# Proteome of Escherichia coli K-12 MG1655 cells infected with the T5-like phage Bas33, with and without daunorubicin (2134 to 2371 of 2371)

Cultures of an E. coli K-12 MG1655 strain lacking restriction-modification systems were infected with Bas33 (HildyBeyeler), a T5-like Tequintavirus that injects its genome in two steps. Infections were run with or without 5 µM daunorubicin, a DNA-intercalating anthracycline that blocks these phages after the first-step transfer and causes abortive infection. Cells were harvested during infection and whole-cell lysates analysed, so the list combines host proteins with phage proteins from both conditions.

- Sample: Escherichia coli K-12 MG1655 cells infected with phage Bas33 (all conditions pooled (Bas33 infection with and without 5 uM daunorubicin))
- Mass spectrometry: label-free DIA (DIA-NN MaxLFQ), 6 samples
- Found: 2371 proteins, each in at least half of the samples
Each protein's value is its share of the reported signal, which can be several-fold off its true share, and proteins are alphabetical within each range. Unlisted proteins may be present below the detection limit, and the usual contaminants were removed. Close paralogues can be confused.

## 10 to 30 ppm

| gene | accession | name |
| --- | --- | --- |
| araB | P08204 | Ribulokinase |
| ascG | P24242 | HTH-type transcriptional regulator AscG |
| bas33_0033 | A0AAE7VSV8 | Phage protein |
| bas33_0148 | A0AAE7VT29 | Major capsid protein |
| bas33_0165 | A0AAE7VT41 | Phage protein |
| cnu | P64467 | OriC-binding nucleoid-associated protein |
| dgcJ | P76237 | Probable diguanylate cyclase DgcJ |
| dusC | P33371 | tRNA-dihydrouridine(16) synthase |
| fepA | P05825 | Ferrienterobactin receptor |
| ftsI | P0AD68 | Peptidoglycan D,D-transpeptidase FtsI |
| glcE | P52073 | Glycolate oxidase subunit GlcE |
| gsiA | P75796 | Glutathione import ATP-binding protein GsiA |
| insH6/insH3/insH7/… | P0CE53 | Transposase InsH for insertion sequence element IS5H |
| mepK | P0AB06 | Peptidoglycan L,D-endopeptidase MepK |
| mlaE | P64606 | Intermembrane phospholipid transport system permease protein MlaE |
| mnmC | P77182 | tRNA 5-methylaminomethyl-2-thiouridine biosynthesis bifunctional protein MnmC |
| mtlR | P0AF10 | Mannitol operon repressor |
| mutY | P17802 | Adenine DNA glycosylase |
| narJ | P0AF26 | Nitrate reductase molybdenum cofactor assembly chaperone NarJ |
| nei | P50465 | Endonuclease 8 |
| panE | P0A9J4 | 2-dehydropantoate 2-reductase |
| pstC | P0AGH8 | Phosphate transport system permease protein PstC |
| psuG | P33025 | Pseudouridine-5'-phosphate glycosidase |
| recF | P0A7H0 | DNA replication and repair protein RecF |
| rhmD | P77215 | L-rhamnonate dehydratase |
| uxaA | P42604 | Altronate dehydratase |
| xylB | P09099 | Xylulose kinase |
| yacC | P0AA95 | Uncharacterized protein YacC |
| yagF | P77596 | D-xylonate dehydratase YagF |
| ybjD | P75828 | Uncharacterized protein YbjD |
| ybjT | P75822 | Putative NAD(P)-binding protein YbjT |
| ygdG | P38506 | Flap endonuclease Xni |
| ygfA | P0AC28 | 5-formyltetrahydrofolate cyclo-ligase |
| yghJ | P0CK95 | Putative lipoprotein AcfD homolog |
| yidQ | P0ADM4 | Uncharacterized protein YidQ |
| yjcE | P32703 | Uncharacterized Na(+)/H(+) exchanger YjcE |
| yjiL | P39383 | Uncharacterized protein YjiL |

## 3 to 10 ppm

| gene | accession | name |
| --- | --- | --- |
| acpT | P37623 | 4'-phosphopantetheinyl transferase AcpT |
| acrR | P0ACS9 | HTH-type transcriptional regulator AcrR |
| aes | P23872 | Acetyl esterase |
| agaV | P42904 | N-acetylgalactosamine-specific phosphotransferase enzyme IIB component 2 |
| alkA | P04395 | DNA-3-methyladenine glycosylase 2 |
| allE | P75713 | (S)-ureidoglycine aminohydrolase |
| araC | P0A9E0 | Arabinose operon regulatory protein |
| argF/argI | P06960 | Ornithine carbamoyltransferase subunit F |
| artM | P0AE30 | Arginine ABC transporter permease protein ArtM |
| baeS | P30847 | Signal transduction histidine-protein kinase BaeS |
| bas33_0003 | A0AAE7VST9 | Nicking endonuclease |
| bas33_0008 | A0AAE7VSJ7 | Homing endonuclease |
| bas33_0049 | A0AAE7VSP3 | Phage protein |
| bas33_0060 | A0AAE7VT15 | PhoH-like protein |
| bas33_0061 | A0AAE7VSS7 | Uncharacterized protein |
| cadC | P23890 | Transcriptional activator CadC |
| ccmA | P33931 | Cytochrome c biogenesis ATP-binding export protein CcmA |
| chbG | P37794 | Chitooligosaccharide deacetylase ChbG |
| clsC | P75919 | Cardiolipin synthase C |
| creB | P08368 | Transcriptional regulatory protein CreB |
| cusS | P77485 | Sensor histidine kinase CusS |
| cysC | P0A6J1 | Adenylyl-sulfate kinase |
| cysZ | P0A6J3 | Sulfate transporter CysZ |
| dauA | P0AFR2 | C4-dicarboxylic acid transporter DauA |
| dcuR | P0AD01 | Transcriptional regulatory protein DcuR |
| dgcM | P77302 | Diguanylate cyclase DgcM |
| dinG | P27296 | ATP-dependent DNA helicase DinG |
| dpiA | P0AEF4 | Transcriptional regulatory protein DpiA |
| dsdC | P46068 | HTH-type transcriptional regulator DsdC |
| dtpA | P77304 | Dipeptide and tripeptide permease A |
| efeB | P31545 | Deferrochelatase |
| evgS | P30855 | Sensor protein EvgS |
| fadE | Q47146 | Acyl-coenzyme A dehydrogenase |
| fhlA | P19323 | Formate hydrogenlyase transcriptional activator FhlA |
| fhuC | P07821 | Iron(3+)-hydroxamate import ATP-binding protein FhuC |
| fimH | P08191 | Type 1 fimbrin D-mannose specific adhesin |
| flgM | P0AEM4 | Negative regulator of flagellin synthesis |
| flk | P15286 | Flagellar regulator flk |
| frlB | P0AC00 | Fructoselysine 6-phosphate deglycase |
| fsaB | P32669 | Fructose-6-phosphate aldolase 2 |
| ftsQ | P06136 | Cell division protein FtsQ |
| fucA | P0AB87 | L-fuculose phosphate aldolase |
| glaR | P37338 | HTH-type transcriptional repressor GlaR |
| glxK | P77364 | Glycerate 3-kinase |
| glxR | P77161 | 2-hydroxy-3-oxopropionate reductase |
| gntT | P39835 | High-affinity gluconate transporter |
| hipA | P23874 | Serine/threonine-protein kinase toxin HipA |
| holD | P28632 | DNA polymerase III subunit psi |
| hprR | P76340 | Transcriptional regulatory protein HprR |
| hyaE | P19931 | Hydrogenase-1 operon protein HyaE |
| hyi | P30147 | Hydroxypyruvate isomerase |
| ibpB | P0C058 | Small heat shock protein IbpB |
| ilvH | P00894 | Acetolactate synthase isozyme 3 small subunit |
| ilvY | P05827 | HTH-type transcriptional regulator IlvY |
| insL2/insL1/insL3 | P0CF92 | Putative transposase InsL for insertion sequence element IS186B |
| kdpD | P21865 | Sensor protein KdpD |
| kefC | P03819 | Glutathione-regulated potassium-efflux system protein KefC |
| lacZ | P00722 | Beta-galactosidase |
| leuA | P09151 | 2-isopropylmalate synthase |
| lhr | P30015 | Lhr helicase/uracil glycosylase |
| livJ | P0AD96 | Leu/Ile/Val-binding protein |
| lpxK | P27300 | Tetraacyldisaccharide 4'-kinase |
| malT | P06993 | HTH-type transcriptional regulator MalT |
| marR | P27245 | Multiple antibiotic resistance protein MarR |
| mdlA | P77265 | Multidrug resistance-like ATP-binding protein MdlA |
| menA | P32166 | 1,4-dihydroxy-2-naphthoate octaprenyltransferase |
| mepA | P0C0T5 | Penicillin-insensitive murein endopeptidase |
| mepM | P0AFS9 | Murein DD-endopeptidase MepM |
| mepS | P0AFV4 | Murein DD-endopeptidase MepS/Murein LD-carboxypeptidase |
| metR | P0A9F9 | HTH-type transcriptional regulator MetR |
| mliC | P28224 | Membrane-bound lysozyme inhibitor of C-type lysozyme |
| mltD | P0AEZ7 | Membrane-bound lytic murein transglycosylase D |
| moaA | P30745 | GTP 3',8-cyclase |
| modC | P09833 | Molybdenum import ATP-binding protein ModC |
| mqo | P33940 | Malate:quinone oxidoreductase |
| mqsA | Q46864 | Antitoxin MqsA |
| nanC | P69856 | N-acetylneuraminic acid outer membrane channel protein NanC |
| narX | P0AFA2 | Nitrate/nitrite sensor protein NarX |
| nemR | P67430 | HTH-type transcriptional repressor NemR |
| norR | P37013 | Anaerobic nitric oxide reductase transcription regulator NorR |
| nrdG | P0A9N8 | Anaerobic ribonucleoside-triphosphate reductase-activating protein |
| nuoK | P0AFE4 | NADH-quinone oxidoreductase subunit K |
| pdeL | P21514 | Cyclic di-GMP phosphodiesterase PdeL |
| pdeN | P76446 | Probable cyclic di-GMP phosphodiesterase PdeN |
| pheP | P24207 | Phenylalanine-specific permease |
| phoA | P00634 | Alkaline phosphatase |
| phoQ | P23837 | Sensor protein PhoQ |
| phoR | P08400 | Phosphate regulon sensor protein PhoR |
| polB | P21189 | DNA polymerase II |
| pqqU | P76115 | Pyrroloquinoline quinone transporter |
| prpC | P31660 | 2-methylcitrate synthase |
| punR | P0ACR2 | HTH-type transcriptional regulator PunR |
| purK | P09029 | N5-carboxyaminoimidazole ribonucleotide synthase |
| pyrE | P0A7E3 | Orotate phosphoribosyltransferase |
| qseC | P40719 | Sensor protein QseC |
| radD | P33919 | Putative DNA repair helicase RadD |
| rcsC | P0DMC5 | Sensor histidine kinase RcsC |
| recQ | P15043 | ATP-dependent DNA helicase RecQ |
| relE | P0C077 | mRNA interferase toxin RelE |
| rimK | P0C0U4 | Ribosomal protein bS6--L-glutamate ligase |
| rnm | P77766 | 5'-3' exoribonuclease Rnm |
| rpiB | P37351 | Ribose-5-phosphate isomerase B |
| rpoS | P13445 | RNA polymerase sigma factor RpoS |
| ruvC | P0A814 | Crossover junction endodeoxyribonuclease RuvC |
| sanA | P0AFY2 | Protein SanA |
| sbcC | P13458 | Nuclease SbcCD subunit C |
| sbcD | P0AG76 | Nuclease SbcCD subunit D |
| sbmA | P0AFY6 | Peptide antibiotic transporter SbmA |
| sbp | P0AG78 | Sulfate-binding protein |
| sdaC | P0AAD6 | Serine transporter SdaC |
| sgcX | P39366 | Putative aminopeptidase SgcX |
| sutR | P77626 | HTH-type transcriptional regulator SutR |
| tag | P05100 | DNA-3-methyladenine glycosylase 1 |
| tapT | Q47319 | tRNA-uridine aminocarboxypropyltransferase |
| tdcD | P11868 | Propionate kinase |
| thrP | P27837 | Threonine/serine transporter ThrP |
| treR | P36673 | HTH-type transcriptional regulator TreR |
| tusB | P45530 | Protein TusB |
| ubiU | P45527 | Ubiquinone biosynthesis protein UbiU |
| uidA | P05804 | Beta-glucuronidase |
| ulaD | P39304 | 3-keto-L-gulonate-6-phosphate decarboxylase UlaD |
| waaA | P0AC75 | 3-deoxy-D-manno-octulosonic acid transferase |
| waaO | P27128 | Lipopolysaccharide glucosyltransferase WaaO |
| wbbL | P36667 | Rhamnosyltransferase WbbL |
| xdhB | Q46800 | Putative xanthine dehydrogenase FAD-binding subunit XdhB |
| xerD | P0A8P8 | Tyrosine recombinase XerD |
| yacG | P0A8H8 | DNA gyrase inhibitor YacG |
| ybaV | P0AAR8 | Uncharacterized protein YbaV |
| ybbP | P77504 | Uncharacterized ABC transporter permease YbbP |
| ybhF | P0A9U1 | Probable multidrug ABC transporter ATP-binding protein YbhF |
| ybjL | P60869 | Putative transport protein YbjL |
| ycaR | P0AAZ7 | UPF0434 protein YcaR |
| ychA | P0AGM5 | UPF0162 protein YchA |
| ycjW | P77615 | Uncharacterized HTH-type transcriptional regulator YcjW |
| ydbH | P52645 | Probable phospholipid transport protein YdbH |
| ydhJ | P76185 | Uncharacterized protein YdhJ |
| yecE | P37348 | UPF0759 protein YecE |
| yecN | P64515 | Inner membrane protein YecN |
| yedJ | P46144 | Uncharacterized protein YedJ |
| yedK | P76318 | Abasic site processing protein YedK |
| yeeA | P33011 | Inner membrane protein YeeA |
| yegU | P76418 | Uncharacterized protein YegU |
| yeiQ | P33029 | Uncharacterized oxidoreductase YeiQ |
| yejF | P33916 | Uncharacterized ABC transporter ATP-binding protein YejF |
| yfdC | P37327 | Inner membrane protein YfdC |
| yfhH | P37767 | Uncharacterized HTH-type transcriptional regulator YfhH |
| yfiL | P11289 | Uncharacterized protein YfiL |
| yfjD | P37908 | UPF0053 inner membrane protein YfjD |
| yhaK | P42624 | Pirin-like protein YhaK |
| yhbP | P67762 | UPF0306 protein YhbP |
| yhfK | P45537 | Uncharacterized protein YhfK |
| yiaG | P0A9V5 | Uncharacterized HTH-type transcriptional regulator YiaG |
| yibQ | P37691 | Uncharacterized protein YibQ |
| yigZ | P27862 | IMPACT family member YigZ |
| yjaB | P09163 | Peptidyl-lysine N-acetyltransferase YjaB |
| yjbD | P32685 | Uncharacterized protein YjbD |
| yjhP | P39367 | Uncharacterized protein YjhP |
| yjjJ | P39410 | Toxin YjjJ |
| yliI | P75804 | Aldose sugar dehydrogenase YliI |
| ynaI | P0AEB5 | Low conductance mechanosensitive channel YnaI |
| yneJ | P77309 | Uncharacterized HTH-type transcriptional regulator YneJ |
| ynfC | P67553 | UPF0257 lipoprotein YnfC |
| yojI | P33941 | ABC transporter ATP-binding/permease protein YojI |
| yqeF | Q46939 | Probable acetyl-CoA acetyltransferase |
| yqhC | Q46855 | HTH-type transcriptional regulator YqhC |
| znuC | P0A9X1 | Zinc import ATP-binding protein ZnuC |

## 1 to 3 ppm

| gene | protein id | protein name |
| --- | --- | --- |
| bas33_0024 | A0AAE7VTS9 | DUF7369 domain-containing protein |
| betI | P17446 | HTH-type transcriptional regulator BetI |
| cdaR | P37047 | Carbohydrate diacid regulator |
| clsB | P0AA84 | Cardiolipin synthase B |
| dmlR | P76250 | HTH-type transcriptional regulator DmlR |
| entF | P11454 | Enterobactin synthase component F |
| eutQ | P76555 | Acetate kinase EutQ |
| fhuE | P16869 | Hydroxamate siderophore receptor FhuE |
| fucR | P0ACK8 | L-fucose operon activator |
| hprS | P76339 | Sensor histidine kinase HprS |
| ilvI | P00893 | Acetolactate synthase isozyme 3 large subunit |
| intF | P71298 | Prophage integrase IntF |
| kefG | P0A756 | Glutathione-regulated potassium-efflux system ancillary protein KefG |
| lsrA | P77257 | Autoinducer 2 import ATP-binding protein LsrA |
| macB | P75831 | Macrolide export ATP-binding/permease protein MacB |
| narQ | P27896 | Nitrate/nitrite sensor protein NarQ |
| paoC | P77489 | Aldehyde oxidoreductase molybdenum-binding subunit PaoC |
| pdeA | P23842 | Probable cyclic di-GMP phosphodiesterase PdeA |
| pdeI | P75800 | Probable cyclic di-GMP phosphodiesterase PdeI |
| pdeR | P77334 | Cyclic di-GMP phosphodiesterase PdeR |
| pqqL | P31828 | Probable zinc protease PqqL |
| ptsA | P32670 | Multiphosphoryl transfer protein 2 |
| recE | P15032 | Exodeoxyribonuclease 8 |
| xdhA | Q46799 | Putative xanthine dehydrogenase molybdenum-binding subunit XdhA |
| ybhR | P0AFP9 | Probable multidrug ABC transporter permease YbhR |
| yccA | P0AAC6 | Modulator of FtsH protease YccA |
| yejL | P0AD24 | UPF0352 protein YejL |
| yfeW | P77619 | Putative D-alanyl-D-alanine carboxypeptidase |
| yhfZ | P45552 | Uncharacterized protein YhfZ |
| yihM | P32134 | Uncharacterized protein YihM |
| ynjA | P76222 | Uncharacterized protein YnjA |
| ypdA | P0AA93 | Sensor histidine kinase YpdA |
| yqiB | P0ADU7 | Uncharacterized protein YqiB |

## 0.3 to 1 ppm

| symbol | accession | protein name |
| --- | --- | --- |
| ada | P06134 | Bifunctional transcriptional activator/DNA repair enzyme Ada |
| ydhV | P76192 | Uncharacterized oxidoreductase YdhV |